== AKR7L (Aldo-keto reductase family 7 like (gene/pseudogene)) in Felis catus ==

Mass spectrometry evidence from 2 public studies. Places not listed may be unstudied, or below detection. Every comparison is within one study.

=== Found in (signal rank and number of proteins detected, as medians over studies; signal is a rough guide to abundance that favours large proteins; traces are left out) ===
oocytes — rank 220 of 3200 (1 study)
skeletal muscle — rank 870 of 2100 (1 study)
connective tissue — rank 1200 of 1800 (1 study)